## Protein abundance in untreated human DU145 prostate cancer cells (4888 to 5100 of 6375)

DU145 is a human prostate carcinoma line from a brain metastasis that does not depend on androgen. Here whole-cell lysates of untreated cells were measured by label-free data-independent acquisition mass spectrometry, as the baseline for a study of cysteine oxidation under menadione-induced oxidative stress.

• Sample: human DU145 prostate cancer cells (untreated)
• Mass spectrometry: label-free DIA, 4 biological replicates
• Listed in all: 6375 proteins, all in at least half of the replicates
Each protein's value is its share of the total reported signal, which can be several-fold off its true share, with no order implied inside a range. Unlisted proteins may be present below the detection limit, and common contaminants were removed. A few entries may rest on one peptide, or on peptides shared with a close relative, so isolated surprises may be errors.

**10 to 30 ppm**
symbol,accession,name
ABI2,Q9NYB9,Abl interactor 2
ACTR8,Q9H981,Actin-related protein 8
AKR1C1,Q04828,Aldo-keto reductase family 1 member C1
ANAPC16,Q96DE5,Anaphase-promoting complex subunit 16
ANKRD52,Q8NB46,Serine/threonine-protein phosphatase 6 regulatory ankyrin repeat subunit C
ARAF,P10398,Serine/threonine-protein kinase A-Raf
ARRB1,P49407,Beta-arrestin-1
ARSA,P15289,Arylsulfatase A
ATP6AP2,O75787,Renin receptor
B4GALT6,Q9UBX8,"Beta-1,4-galactosyltransferase 6"
BAP1,Q92560,Ubiquitin carboxyl-terminal hydrolase BAP1
BCAT2,O15382,"Branched-chain-amino-acid aminotransferase, mitochondrial"
BORCS7,Q96B45,BLOC-1-related complex subunit 7
C7orf25,Q9BPX7,UPF0415 protein C7orf25
CDKN2AIPNL,Q96HQ2,CDKN2AIP N-terminal-like protein
CENPK,Q9BS16,Centromere protein K
CHLSN,Q9BRJ6,Protein cholesin
CLIP4,Q8N3C7,CAP-Gly domain-containing linker protein 4
CNNM4,Q6P4Q7,Metal transporter CNNM4
COMMD2,Q86X83,COMM domain-containing protein 2
CPA4,Q9UI42,Carboxypeptidase A4
CREBBP,Q92793,CREB-binding protein
CUL7,Q14999,Cullin-7
DCAKD,Q8WVC6,Dephospho-CoA kinase domain-containing protein
EML3,Q32P44,Echinoderm microtubule-associated protein-like 3
EPB41,P11171,Protein 4.1
ERCC1,P07992,DNA excision repair protein ERCC-1
EXOC6B,Q9Y2D4,Exocyst complex component 6B
FAM8A1,Q9UBU6,Protein FAM8A1
FBXO28,Q9NVF7,F-box only protein 28
FN3K,Q9H479,Fructosamine-3-kinase
FSAF1,Q8NDD1,40S small subunit processome assembly factor 1
GATM,P50440,"Glycine amidinotransferase, mitochondrial"
GFM2,Q969S9,"Ribosome-releasing factor 2, mitochondrial"
GHDC,Q8N2G8,GH3 domain-containing protein
GPN1,Q9HCN4,GPN-loop GTPase 1
GUSB,P08236,Beta-glucuronidase
HAUS1,Q96CS2,HAUS augmin-like complex subunit 1
HAUS8,Q9BT25,HAUS augmin-like complex subunit 8
HMGCR,P04035,3-hydroxy-3-methylglutaryl-coenzyme A reductase
INO80C,Q6PI98,INO80 complex subunit C
KBTBD11,O94819,Kelch repeat and BTB domain-containing protein 11
KCT2,Q8NC54,Keratinocyte-associated transmembrane protein 2
KIAA0319L,Q8IZA0,Dyslexia-associated protein KIAA0319-like protein
KIAA1191,Q96A73,Putative monooxygenase p33MONOX
LRRC42,Q9Y546,Leucine-rich repeat-containing protein 42
LZTR1,Q8N653,Leucine-zipper-like transcriptional regulator 1
MACO1,Q8N5G2,Macoilin
MAPKAP1,Q9BPZ7,Target of rapamycin complex 2 subunit MAPKAP1
MAPT,P10636,Microtubule-associated protein tau
MASTL,Q96GX5,Serine/threonine-protein kinase greatwall
MIB1,Q86YT6,E3 ubiquitin-protein ligase MIB1
MICOS13,Q5XKP0,MICOS complex subunit MIC13
MIDEAS,Q6PJG2,Mitotic deacetylase-associated SANT domain protein
MMADHC,Q9H3L0,Cobalamin trafficking protein CblD
MRPL52,Q86TS9,Large ribosomal subunit protein mL52
MRPS18C,Q9Y3D5,Small ribosomal subunit protein bS18m
MST1R,Q04912,Macrophage-stimulating protein receptor
MT-ND5,P03915,NADH-ubiquinone oxidoreductase chain 5
MTG1,Q9BT17,Mitochondrial ribosome-associated GTPase 1
MYBL1,P10243,Myb-related protein A
MYO5C,Q9NQX4,Unconventional myosin-Vc
NBR1,Q14596,Next to BRCA1 gene 1 protein
NCOR1,O75376,Nuclear receptor corepressor 1
NDE1,Q9NXR1,Nuclear distribution protein nudE homolog 1
ORC4,O43929,Origin recognition complex subunit 4
OSBPL10,Q9BXB5,Oxysterol-binding protein-related protein 10
OSBPL1A,Q9BXW6,Oxysterol-binding protein-related protein 1
PCNX3,Q9H6A9,Pecanex-like protein 3
PCYOX1L,Q8NBM8,Prenylcysteine oxidase 1-like
PHAF1,Q9BSU1,Phagosome assembly factor 1
PHC2,Q8IXK0,Polyhomeotic-like protein 2
PHRF1,Q9P1Y6,PHD and RING finger domain-containing protein 1
PKMYT1,Q99640,Membrane-associated tyrosine- and threonine-specific cdc2-inhibitory kinase
PODXL,O00592,Podocalyxin
POLR1E,Q9GZS1,DNA-directed RNA polymerase I subunit RPA49
PRKCD,Q05655,Protein kinase C delta type
PRXL2B,Q8TBF2,Prostamide/prostaglandin F synthase
PTPN9,P43378,Tyrosine-protein phosphatase non-receptor type 9
RAB11FIP5,Q9BXF6,Rab11 family-interacting protein 5
RBM15B,Q8NDT2,Putative RNA-binding protein 15B
RBMXL1,Q96E39,"RNA binding motif protein, X-linked-like-1"
RBPJ,Q06330,Recombining binding protein suppressor of hairless
RILP,Q96NA2,Rab-interacting lysosomal protein
RNF126,Q9BV68,E3 ubiquitin-protein ligase RNF126
RPS6KA5,O75582,Ribosomal protein S6 kinase alpha-5
SCD5,Q86SK9,Stearoyl-CoA desaturase 5
SHB,Q15464,SH2 domain-containing adapter protein B
SLC38A10,Q9HBR0,Solute carrier family 38 member 10
SLC38A7,Q9NVC3,Sodium-coupled neutral amino acid transporter 7
SLC67A1,Q96BI1,Solute carrier family 67 member A1
SLC9A6,Q92581,Sodium/hydrogen exchanger 6
SMG5,Q9UPR3,Nonsense-mediated mRNA decay factor SMG5
SNX15,Q9NRS6,Sorting nexin-15
SOS1,Q07889,Son of sevenless homolog 1
SRGAP2,O75044,SLIT-ROBO Rho GTPase-activating protein 2
STAMBPL1,Q96FJ0,AMSH-like protease
STRN,O43815,Striatin
SUMF1,Q8NBK3,Formylglycine-generating enzyme
TAF4,O00268,Transcription initiation factor TFIID subunit 4
TAF6,P49848,Transcription initiation factor TFIID subunit 6
TARBP1,Q13395,tRNA (guanosine(18)-2'-O)-methyltransferase TARBP1
TENT4B,Q8NDF8,Terminal nucleotidyltransferase 4B
TGFBRAP1,Q8WUH2,Transforming growth factor-beta receptor-associated protein 1
TJAP1,Q5JTD0,Tight junction-associated protein 1
TMEM63A,O94886,Mechanosensitive cation channel TMEM63A
TPCN1,Q9ULQ1,Two pore channel protein 1
TSC22D4,Q9Y3Q8,TSC22 domain family protein 4
UAP1L1,Q3KQV9,UDP-N-acetylhexosamine pyrophosphorylase-like protein 1
UNC13B,O14795,Protein unc-13 homolog B
URGCP,Q8TCY9,Up-regulator of cell proliferation
WDR76,Q9H967,WD repeat-containing protein 76
WDR89,Q96FK6,WD repeat-containing protein 89
ZDHHC20,Q5W0Z9,Palmitoyltransferase ZDHHC20

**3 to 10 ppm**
gene,protein id,protein name
AAMDC,Q9H7C9,Mth938 domain-containing protein
ACD,Q96AP0,Adrenocortical dysplasia protein homolog
ACSF3,Q4G176,"Malonate--CoA ligase ACSF3, mitochondrial"
AGAP3,Q96P47,"Arf-GAP with GTPase, ANK repeat and PH domain-containing protein 3"
AHCTF1,Q8WYP5,Protein ELYS
ALG13,Q9NP73,UDP-N-acetylglucosamine transferase subunit ALG13
AMZ2,Q86W34,Archaemetzincin-2
ANAPC13,Q9BS18,Anaphase-promoting complex subunit 13
ANKRD27,Q96NW4,Ankyrin repeat domain-containing protein 27
AP1S1,P61966,AP-1 complex subunit sigma-1A
AP4E1,Q9UPM8,AP-4 complex subunit epsilon-1
ARL6IP6,Q8N6S5,ADP-ribosylation factor-like protein 6-interacting protein 6
BLOC1S3,Q6QNY0,Biogenesis of lysosome-related organelles complex 1 subunit 3
BLTP2,Q14667,Bridge-like lipid transfer protein family member 2
BRCA1,P38398,Breast cancer type 1 susceptibility protein
C19orf53,Q9UNZ5,Leydig cell tumor 10 kDa protein homolog
CD99L2,Q8TCZ2,CD99 antigen-like protein 2
CHCHD1,Q96BP2,Small ribosomal subunit protein mS37
CNEP1R1,Q8N9A8,Nuclear envelope phosphatase-regulatory subunit 1
COMMD9,Q9P000,COMM domain-containing protein 9
DHTKD1,Q96HY7,2-oxoadipate dehydrogenase complex component E1
DIS3L,Q8TF46,DIS3-like exonuclease 1
DNAJC17,Q9NVM6,DnaJ homolog subfamily C member 17
FAM168A,Q92567,Protein FAM168A
FGD6,Q6ZV73,"FYVE, RhoGEF and PH domain-containing protein 6"
GMEB2,Q9UKD1,Glucocorticoid modulatory element-binding protein 2
GPATCH1,Q9BRR8,G patch domain-containing protein 1
GPT2,Q8TD30,Alanine aminotransferase 2
GSE1,Q14687,Genetic suppressor element 1
HELZ,P42694,Probable helicase with zinc finger domain
HERC2,O95714,E3 ubiquitin-protein ligase HERC2
HMCES,Q96FZ2,Abasic site processing protein HMCES
JUND,P17535,Transcription factor JunD
KIF15,Q9NS87,Kinesin-like protein KIF15
LYRM7,Q5U5X0,Complex III assembly factor LYRM7
MALT1,Q9UDY8,Mucosa-associated lymphoid tissue lymphoma translocation protein 1
MAPRE2,Q15555,Microtubule-associated protein RP/EB family member 2
MARF1,Q9Y4F3,Meiosis regulator and mRNA stability factor 1
ME3,Q16798,"NADP-dependent malic enzyme, mitochondrial"
MED27,Q6P2C8,Mediator of RNA polymerase II transcription subunit 27
MET,P08581,Hepatocyte growth factor receptor
MICU2,Q8IYU8,"Calcium uptake protein 2, mitochondrial"
MIF4GD,A9UHW6,MIF4G domain-containing protein
MRPL33,O75394,Large ribosomal subunit protein bL33m
MSMO1,Q15800,Methylsterol monooxygenase 1
MTA3,Q9BTC8,Metastasis-associated protein MTA3
NAGLU,P54802,Alpha-N-acetylglucosaminidase
NBDY,A0A0U1RRE5,Negative regulator of P-body association
NCAPD3,P42695,Condensin-2 complex subunit D3
NDUFAF1,Q9Y375,"Complex I intermediate-associated protein 30, mitochondrial"
NME6,O75414,Nucleoside diphosphate kinase 6
NMRK1,Q9NWW6,Nicotinamide riboside kinase 1
NOM1,Q5C9Z4,Nucleolar MIF4G domain-containing protein 1
OCRL,Q01968,Inositol polyphosphate 5-phosphatase OCRL
PCCB,P05166,"Propionyl-CoA carboxylase beta chain, mitochondrial"
PHLDA1,Q8WV24,Pleckstrin homology-like domain family A member 1
PIK3C2A,O00443,Phosphatidylinositol 4-phosphate 3-kinase C2 domain-containing subunit alpha
PNMA1,Q8ND90,Paraneoplastic antigen Ma1
POLR3F,Q9H1D9,DNA-directed RNA polymerase III subunit RPC6
POMK,Q9H5K3,Protein O-mannose kinase
PPIL2,Q13356,RING-type E3 ubiquitin-protein ligase PPIL2
PRKD2,Q9BZL6,Serine/threonine-protein kinase D2
PTK2B,Q14289,Protein-tyrosine kinase 2-beta
RAB3D,O95716,Ras-related protein Rab-3D
RALGAPA1,Q6GYQ0,Ral GTPase-activating protein subunit alpha-1
RICTOR,Q6R327,Rapamycin-insensitive companion of mTOR
RIGI,O95786,Antiviral innate immune response receptor RIG-I
RIOK2,Q9BVS4,Serine/threonine-protein kinase RIO2
RIPK2,O43353,Receptor-interacting serine/threonine-protein kinase 2
RNF170,Q96K19,E3 ubiquitin-protein ligase RNF170
RPIA,P49247,Ribose-5-phosphate isomerase
RPS6KB2,Q9UBS0,Ribosomal protein S6 kinase beta-2
RRAGC,Q9HB90,Ras-related GTP-binding protein C
SERPINF1,P36955,Pigment epithelium-derived factor
SHOC2,Q9UQ13,Leucine-rich repeat protein SHOC-2
SIL1,Q9H173,Nucleotide exchange factor SIL1
SLC20A2,Q08357,Sodium-dependent phosphate transporter 2
SNIP1,Q8TAD8,Smad nuclear-interacting protein 1
SNX30,Q5VWJ9,Sorting nexin-30
TAGLN3,Q9UI15,Transgelin-3
TANGO6,Q9C0B7,Transport and Golgi organization protein 6 homolog
TAPT1,Q6NXT6,Transmembrane anterior posterior transformation protein 1 homolog
TBC1D24,Q9ULP9,TBC1 domain family member 24
TBC1D2B,Q9UPU7,TBC1 domain family member 2B
TCF12,Q99081,Transcription factor 12
TDRP,Q86YL5,Testis development-related protein
TMEM135,Q86UB9,Transmembrane protein 135
TMEM147,Q9BVK8,BOS complex subunit TMEM147
TRAPPC8,Q9Y2L5,Trafficking protein particle complex subunit 8
TRIM5,Q9C035,Tripartite motif-containing protein 5
TTC28,Q96AY4,Tetratricopeptide repeat protein 28
TYW1,Q9NV66,S-adenosyl-L-methionine-dependent tRNA 4-demethylwyosine synthase TYW1
UBTD2,Q8WUN7,Ubiquitin domain-containing protein 2
UPF3B,Q9BZI7,Regulator of nonsense transcripts 3B
UTP23,Q9BRU9,rRNA-processing protein UTP23 homolog
YBX2,Q9Y2T7,Y-box-binding protein 2
ZDHHC6,Q9H6R6,Palmitoyltransferase ZDHHC6
ZFYVE27,Q5T4F4,Protrudin
ZHX1,Q9UKY1,Zinc fingers and homeoboxes protein 1